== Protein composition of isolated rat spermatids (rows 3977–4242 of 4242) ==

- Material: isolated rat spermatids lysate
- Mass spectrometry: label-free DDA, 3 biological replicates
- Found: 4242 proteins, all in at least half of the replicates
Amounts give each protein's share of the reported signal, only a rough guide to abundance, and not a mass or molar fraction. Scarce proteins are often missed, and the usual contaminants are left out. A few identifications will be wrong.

- Stk10 Serine/threonine-protein kinase 10: 1.8 ppm
- Fundc2 FUN14 domain-containing 2: 1.8 ppm
- Klhdc4 Uncharacterized protein: 1.8 ppm
- Plxna1 Plexin A1: 1.8 ppm
- Tnpo2 Transportin 2: 1.8 ppm
- Epha2 Eph receptor A2: 1.7 ppm
- Klc4 Kinesin light chain 4: 1.7 ppm
- Nt5c1a 5'-nucleotidase, cytosolic IA: 1.7 ppm
- Uhrf1 E3 ubiquitin-protein ligase UHRF1: 1.7 ppm
- Zcchc11 Zinc finger CCHC-type-containing 11: 1.7 ppm
- Pak3 Serine/threonine-protein kinase PAK 3: 1.7 ppm
- Lsm6 RCG51654, isoform CRA_a: 1.7 ppm
- Mrpl40 Large ribosomal subunit protein mL40: 1.7 ppm
- Sf3b6 Splicing factor 3B, subunit 6: 1.7 ppm
- Igf2bp2 Insulin-like growth factor 2 mRNA-binding protein 2: 1.7 ppm
- Pml Promyelocytic leukemia: 1.7 ppm
- Slirp RCG20695, isoform CRA_b: 1.7 ppm
- Ddx50 DExD-box helicase 50: 1.7 ppm
- Mettl16 Methyltransferase-like protein: 1.7 ppm
- Mlycd Malonyl-CoA decarboxylase, mitochondrial: 1.7 ppm
- Aars2 Alanine--tRNA ligase, mitochondrial: 1.7 ppm
- Ccdc97 Coiled-coil domain-containing 97: 1.7 ppm
- Las1l LAS1-like, ribosome biogenesis factor: 1.7 ppm
- Mcmbp Mini-chromosome maintenance complex-binding protein: 1.7 ppm
- Specc1l Cytospin-A: 1.7 ppm
- Scaf8 Protein SCAF8: 1.7 ppm
- Smad1 Mothers against decapentaplegic homolog: 1.7 ppm
- Taf6l TAF6-like RNA polymerase II, p300/CBP-associated factor (PCAF)-associated factor (Predicted): 1.7 ppm
- Arhgef11 Rho guanine nucleotide exchange factor 11: 1.7 ppm
- Pgap1 GPI inositol-deacylase: 1.7 ppm
- Mrpl55 Mitochondrial ribosomal protein L55: 1.7 ppm
- Tdrd5 Tudor domain-containing protein 5: 1.7 ppm
- Txnl4a Similar to DNA segment, Chr 18, Wayne State University 98, expressed (Predicted), isoform CRA_b: 1.7 ppm
- Gsdmd Gasdermin D: 1.7 ppm
- Cttn Cortactin, isoform CRA_c: 1.7 ppm
- Nub1 Negative regulator of ubiquitin-like proteins 1: 1.7 ppm
- Wdr43 WD repeat-containing protein 43: 1.6 ppm
- LOC361635 Similar to RIKEN cDNA 9030624J02: 1.6 ppm
- Far1 Fatty acyl-CoA reductase: 1.6 ppm
- Tacc2 Transforming, acidic coiled-coil-containing protein 2: 1.6 ppm
- Xrcc6 X-ray repair cross-complementing 6: 1.6 ppm
- Maged2 Putative MAGE-like protein: 1.6 ppm
- Rpl39 Uncharacterized protein: 1.6 ppm
- Pgs1 Phosphatidylglycerophosphate synthase 1: 1.6 ppm
- Elmo1 Engulfment and cell motility 1: 1.6 ppm
- Safb2 Uncharacterized protein: 1.6 ppm
- Nova1 RNA-binding protein Nova-1: 1.6 ppm
- Srsf4 Serine and arginine-rich-splicing factor 4: 1.6 ppm
- Cdc42bpb Serine/threonine-protein kinase MRCK beta: 1.6 ppm
- Nufip2 NUFIP2, FMR1-interacting protein 2: 1.6 ppm
- Mrps18b Mitochondrial ribosomal protein S18B: 1.6 ppm
- Prim1 DNA primase: 1.6 ppm
- Cenpt Centromere protein T: 1.6 ppm
- Sbf1 SET-binding factor 1: 1.6 ppm
- Smim1 RCG31049, isoform CRA_a: 1.6 ppm
- Brix1 Ribosome biogenesis protein BRX1 homolog: 1.6 ppm
- Flcn Folliculin: 1.6 ppm
- Ipo11 Importin 11: 1.6 ppm
- Tia1 RCG56007, isoform CRA_c: 1.6 ppm
- Col6a2 Collagen type VI alpha 2 chain: 1.6 ppm
- Fto Alpha-ketoglutarate-dependent dioxygenase FTO: 1.5 ppm
- Csrp2 Cysteine and glycine-rich protein 2: 1.5 ppm
- Rbm33 RNA-binding motif protein 33: 1.5 ppm
- Cyp20a1 Cytochrome P450 20A1: 1.5 ppm
- Rnf151 Ring finger protein 151: 1.5 ppm
- Fastkd2 FAST kinase domain-containing protein 2, mitochondrial: 1.5 ppm
- Cd151 CD151 antigen: 1.5 ppm
- Ndrg2 N-myc downstream regulated gene 2, isoform CRA_b: 1.5 ppm
- Htatsf1 HIV TAT specific factor 1 (Predicted): 1.5 ppm
- Cwc27 Peptidyl-prolyl cis-trans isomerase CWC27 homolog: 1.5 ppm
- Uck1 Uridine kinase: 1.5 ppm
- Lrch1 Leucine-rich repeats and calponin homology domain-containing 1: 1.5 ppm
- LOC100359539 Uncharacterized protein: 1.5 ppm
- Vkorc1l1 Vitamin K epoxide reductase complex subunit 1-like protein 1: 1.5 ppm
- Dclk1 Serine/threonine-protein kinase DCLK1: 1.5 ppm
- Bysl Bystin: 1.5 ppm
- Parp12 Poly (ADP-ribose) polymerase family, member 12: 1.5 ppm
- Sun2 Sad1 and UNC84 domain-containing 2: 1.5 ppm
- Banf1 Barrier-to-autointegration factor: 1.5 ppm
- Lamc1 Laminin subunit gamma 1: 1.5 ppm
- Agl Amylo-1, 6-glucosidase, 4-alpha-glucanotransferase (Glycogen debranching enzyme, glycogen storage disease type III) (Predicted), isoform CRA_a: 1.5 ppm
- Lgals3 Galectin: 1.5 ppm
- Hmgn2 Non-histone chromosomal protein HMG-17: 1.5 ppm
- Rbm7 Rbm7 protein: 1.5 ppm
- Tnrc6b Trinucleotide repeat-containing 6B: 1.5 ppm
- Lars2 Leucyl-tRNA synthetase 2: 1.5 ppm
- Dhrs4 Dehydrogenase/reductase SDR family member 4: 1.4 ppm
- Tubg1 Tubulin gamma-1 chain: 1.4 ppm
- LOC100911840 DNA-directed RNA polymerases I, II, and III subunit RPABC5-like: 1.4 ppm
- A0A0G2JWZ2 Amine oxidase: 1.4 ppm
- Exoc2 Exocyst complex component 2: 1.4 ppm
- Mrpl24 Large ribosomal subunit protein uL24m: 1.4 ppm
- Maea E3 ubiquitin-protein transferase MAEA: 1.4 ppm
- Rab31 Ras-related protein Rab-31: 1.4 ppm
- Ccnk Ccnk protein: 1.4 ppm
- Chd8 Chromodomain-helicase-DNA-binding protein 8: 1.4 ppm
- Pias2 E3 SUMO-protein ligase PIAS2: 1.4 ppm
- Brd1 Bromodomain containing 1 (Predicted): 1.4 ppm
- Stau1 Stau1 protein: 1.4 ppm
- Kdm5b Lysine demethylase 5B: 1.4 ppm
- Smarcd3 RCG24403, isoform CRA_a: 1.4 ppm
- LOC100366231 X-linked lymphocyte-regulated 5C-like: 1.4 ppm
- Tssc4 U5 small nuclear ribonucleoprotein TSSC4: 1.4 ppm
- Ilkap Integrin-linked kinase-associated serine/threonine phosphatase 2C: 1.4 ppm
- Nsd2 Histone-lysine N-methyltransferase: 1.4 ppm
- Leng8 Leukocyte receptor cluster member 8: 1.4 ppm
- Fhl3 Four and a half LIM domains 3: 1.4 ppm
- Gpsm1 G-protein signalling modulator 1 (AGS3-like, C. elegans), isoform CRA_c: 1.4 ppm
- Stxbp3 Syntaxin binding protein 3: 1.4 ppm
- Mrpl43 Mitochondrial ribosomal protein L43: 1.4 ppm
- Chaf1b Chromatin assembly factor 1 subunit B: 1.4 ppm
- Smarca1 SWI/SNF-related, matrix-associated, actin-dependent regulator of chromatin, subfamily a, member 1: 1.4 ppm
- Mrpl48 Mitochondrial ribosomal protein L48: 1.4 ppm
- Pbxip1 Pre-B-cell leukemia transcription factor-interacting protein 1: 1.4 ppm
- A0A0G2K4H3 Uncharacterized protein: 1.4 ppm
- Serpinb1a Leukocyte elastase inhibitor A: 1.4 ppm
- Pes1 Pescadillo homolog: 1.3 ppm
- Pofut2 Protein O-fucosyltransferase 2: 1.3 ppm
- Mthfd2 Methylenetetrahydrofolate dehydrogenase (NADP+-dependent) 2, methenyltetrahydrofolate cyclohydrolase: 1.3 ppm
- Dag1 Dystroglycan 1: 1.3 ppm
- Zfp385b Zinc finger protein 385B: 1.3 ppm
- Sept8 Septin-8: 1.3 ppm
- Slc35a1 Solute carrier family 35 member A1: 1.3 ppm
- Fbxo3 F-box only protein 3: 1.3 ppm
- Smap2 Small ArfGAP2: 1.3 ppm
- Atp1b3 Sodium/potassium-transporting ATPase subunit beta-3: 1.3 ppm
- Ptrh2 Peptidyl-tRNA hydrolase 2: 1.3 ppm
- Rngtt mRNA-capping enzyme: 1.3 ppm
- Wipf3 WAS/WASL-interacting protein family member 3: 1.3 ppm
- Ptdss1 Phosphatidylserine synthase 1: 1.3 ppm
- Phf5a PHD finger protein 5A: 1.3 ppm
- B3gat3 Galactosylgalactosylxylosylprotein 3-beta-glucuronosyltransferase: 1.3 ppm
- Card6 Caspase recruitment domain family, member 6: 1.3 ppm
- Pon2 Serum paraoxonase/arylesterase 2: 1.3 ppm
- Aven Apoptosis and caspase activation inhibitor: 1.3 ppm
- Ipo8 Uncharacterized protein: 1.3 ppm
- Bcam Basal cell adhesion molecule: 1.3 ppm
- Ivns1abp Influenza virus NS1A binding protein (Predicted), isoform CRA_b: 1.3 ppm
- Hmces Abasic site processing protein HMCES: 1.3 ppm
- Dgat1 O-acyltransferase: 1.2 ppm
- Mrpl47 Mitochondrial ribosomal protein L47: 1.2 ppm
- Ddx41 DEAD (Asp-Glu-Ala-Asp) box polypeptide 41: 1.2 ppm
- Cep295nl CEP295 N-terminal-like: 1.2 ppm
- Eri3 ERI1 exoribonuclease family member 3: 1.2 ppm
- Ppie Peptidyl-prolyl cis-trans isomerase E: 1.2 ppm
- Znf48 RCG39517, isoform CRA_a: 1.2 ppm
- Spin1 Spindlin-1: 1.2 ppm
- Iqcg IQ domain-containing protein G: 1.2 ppm
- Rsph6a Radial spoke head 6 homolog A: 1.2 ppm
- Kctd18 Potassium channel tetramerization domain-containing 18: 1.2 ppm
- Naalad2 N-acetylated alpha-linked acidic dipeptidase 2: 1.2 ppm
- Cnot2 CCR4-NOT transcription complex, subunit 2: 1.2 ppm
- Srp9 Signal recognition particle 9 kDa protein: 1.2 ppm
- Nsrp1 Nuclear speckle splicing regulatory protein 1: 1.2 ppm
- Zfpl1 RCG47159, isoform CRA_a: 1.2 ppm
- LOC100360316 High mobility group nucleosomal binding domain 2: 1.2 ppm
- Pank3 Pantothenate kinase 3: 1.2 ppm
- Ehd4 EH-domain containing 4: 1.2 ppm
- Phyh Phytanoyl-CoA dioxygenase, peroxisomal: 1.2 ppm
- Entpd6 Ectonucleoside triphosphate diphosphohydrolase 6: 1.2 ppm
- Rbmx2 RNA-binding motif protein, X-linked 2: 1.2 ppm
- Erbin Erbb2-interacting protein: 1.2 ppm
- Ppic Peptidyl-prolyl cis-trans isomerase: 1.2 ppm
- Mrpl21 Mitochondrial ribosomal protein L21: 1.2 ppm
- Toe1 Target of EGR1, member 1 (Nuclear) (Predicted), isoform CRA_e: 1.2 ppm
- Plin2 Perilipin: 1.2 ppm
- Tram1 Translocating chain-associated membrane protein 1: 1.1 ppm
- P3h4 Endoplasmic reticulum protein SC65: 1.1 ppm
- Dock3 Dedicator of cyto-kinesis 3: 1.1 ppm
- Leo1 RNA polymerase-associated protein LEO1: 1.1 ppm
- Zfp800 Zinc finger protein 800: 1.1 ppm
- Q38PG1 AHNAK 1: 1.1 ppm
- Sdpr Serum deprivation-response protein: 1.1 ppm
- Lrrc1 Leucine-rich repeat-containing 1: 1.1 ppm
- Dnajb7 DnaJ heat shock protein family (Hsp40) member B7: 1.1 ppm
- Tapbp TAP binding protein: 1.1 ppm
- Mrpl33 Mitochondrial ribosomal protein L33: 1.1 ppm
- Pqbp1 Polyglutamine-binding protein 1: 1.1 ppm
- Atf7ip Activating transcription factor 7-interacting protein: 1.1 ppm
- Sntb1 Syntrophin, basic 1 (Predicted): 1.1 ppm
- Ift20 Hypothetical LOC287541 (Predicted), isoform CRA_c: 1.1 ppm
- Cyp27a1 RCG24013, isoform CRA_a: 1.1 ppm
- Mrps30 Mitochondrial ribosomal protein S30: 1.1 ppm
- Mrpl49 Large ribosomal subunit protein mL49: 1.1 ppm
- Dpy19l1 Protein C-mannosyl-transferase DPY19L1: 1.1 ppm
- Vrk3 Vaccinia related kinase 3: 1.1 ppm
- Mapk13 Mitogen-activated protein kinase: 1.1 ppm
- Ctdspl2 CTD small phosphatase-like protein 2: 1 ppm
- Agfg2 ArfGAP with FG repeats 2: 1 ppm
- Fbn1 Fibrillin 1: 1 ppm
- Ints7 Integrator complex subunit 7: 1 ppm
- Ccnh Cyclin-H: 1 ppm
- Acbd5 Acyl-CoA-binding domain-containing protein 5: 1 ppm
- Phax Phosphorylated adapter RNA export protein: 1 ppm
- Ngdn Neuroguidin: 1 ppm
- Pdlim7 PDZ and LIM domain protein 7: 0.98 ppm
- Rbms2 RNA-binding motif, single stranded-interacting protein 2: 0.96 ppm
- Alg10b Dol-P-Glc:Glc(2)Man(9)GlcNAc(2)-PP-Dol alpha-1,2-glucosyltransferase: 0.96 ppm
- Abracl ABRA C-terminal-like: 0.95 ppm
- Ankrd17 Ankyrin repeat domain 17: 0.95 ppm
- Polr3a DNA-directed RNA polymerase subunit: 0.94 ppm
- Rpf2 Brix domain containing 1: 0.94 ppm
- Wrb Tail-anchored protein insertion receptor WRB: 0.94 ppm
- Nup37 Nucleoporin 37: 0.94 ppm
- Phf1 PHD finger protein 1: 0.93 ppm
- Eapp E2F-associated phosphoprotein: 0.93 ppm
- Mgat1 Alpha-1,3-mannosyl-glycoprotein 2-beta-N-acetylglucosaminyltransferase: 0.92 ppm
- Noc2l NOC2-like nucleolar-associated transcriptional repressor: 0.92 ppm
- Lama2 Laminin subunit alpha 2: 0.92 ppm
- Mroh8 Maestro heat-like repeat family member 8: 0.9 ppm
- Rpa3 Replication protein A3: 0.89 ppm
- Anp32e Acidic leucine-rich nuclear phosphoprotein 32 family member E: 0.88 ppm
- Haus5 HAUS augmin-like complex, subunit 5: 0.88 ppm
- B4galt7 Beta-1,4-galactosyltransferase 7: 0.88 ppm
- Unk Unkempt family zinc finger: 0.87 ppm
- Ogfod3 2-oxoglutarate and iron-dependent oxygenase domain-containing protein 3: 0.87 ppm
- Slc25a51 Mitochondrial nicotinamide adenine dinucleotide transporter SLC25A51: 0.87 ppm
- Cdkn2aipnl CDKN2AIP N-terminal-like protein: 0.85 ppm
- Nutm1 NUT midline carcinoma, family member 1: 0.84 ppm
- Kif2a Kinesin-like protein KIF2A: 0.84 ppm
- Palm2 Paralemmin 2: 0.83 ppm
- Col4a2 Collagen type IV alpha 2 chain: 0.82 ppm
- Tbc1d4 TBC1 domain family, member 4: 0.82 ppm
- Calcoco1 Calcium-binding and coiled-coil domain-containing protein 1: 0.82 ppm
- Fam221b Protein FAM221B: 0.81 ppm
- Sptlc2 Serine palmitoyltransferase, long chain base subunit 2: 0.81 ppm
- Srsf12 Serine and arginine-rich-splicing factor 12: 0.8 ppm
- Pak1 Serine/threonine-protein kinase PAK 1: 0.8 ppm
- Q64598 Histone H2A type 1-F: 0.78 ppm
- Pkn1 Serine/threonine-protein kinase N1: 0.78 ppm
- Grsf1 G-rich RNA sequence-binding factor 1: 0.77 ppm
- Rhog Ras homolog family member G: 0.77 ppm
- Chtf8 Chromosome transmission fidelity protein 8 homolog isoform 2: 0.77 ppm
- Brd7 Bromodomain-containing 7: 0.75 ppm
- Ppp1r9a Neurabin-1: 0.74 ppm
- Capza3 F-actin-capping protein subunit alpha-3: 0.74 ppm
- Gnl3 Guanine nucleotide-binding protein-like 3: 0.72 ppm
- Eci3 Enoyl-CoA delta isomerase 2, mitochondrial: 0.72 ppm
- Zfp512 Zinc finger protein 512: 0.72 ppm
- Usp32 Ubiquitin-specific peptidase 32: 0.71 ppm
- Wdr46 BING4 protein: 0.7 ppm
- Hdac3 Histone deacetylase 3: 0.69 ppm
- Epb41l5 Uncharacterized protein: 0.68 ppm
- Prps2 Ribose-phosphate pyrophosphokinase 2: 0.66 ppm
- Rcor1 REST corepressor 1: 0.64 ppm
- Eif1 Eukaryotic translation initiation factor 1: 0.62 ppm
- Zfp593 Zinc finger protein 593: 0.61 ppm
- Sass6 SAS-6 centriolar assembly protein: 0.6 ppm
- Gnb1 Guanine nucleotide-binding protein G(I)/G(S)/G(T) subunit beta-1: 0.59 ppm
- Mfsd10 Major facilitator superfamily domain-containing 10: 0.58 ppm
- Ltv1 Protein LTV1 homolog: 0.58 ppm
- Mapre2 Microtubule-associated protein RP/EB family member 2: 0.57 ppm
- LOC679087 Similar to swan: 0.57 ppm
- Irf2bpl Probable E3 ubiquitin-protein ligase IRF2BPL: 0.56 ppm
- Zgpat Zinc finger CCCH-type with G patch domain-containing protein: 0.56 ppm
- Dnajc25 DnaJ homolog subfamily C member 25: 0.54 ppm
- Ehmt1 Euchromatic histone lysine methyltransferase 1: 0.51 ppm
- Ptpn2 Tyrosine-protein phosphatase non-receptor type 2: 0.48 ppm
- Eif1b Eukaryotic translation initiation factor 1B: 0.46 ppm
- Exnef Exonuclease NEF-sp: 0.4 ppm
- Gpd1l Glycerol-3-phosphate dehydrogenase: 0.4 ppm
- Timm9 Mitochondrial import inner membrane translocase subunit Tim9: 0.27 ppm
- Ncbp2 Nuclear cap-binding protein subunit 2: 0.24 ppm
- Ubtf Nucleolar transcription factor 1: 0.092 ppm
- Rsrc2 Arginine/serine-rich coiled-coil protein 2: 0.076 ppm
- RGD1564534 Similar to CHCHD4 protein: 0.075 ppm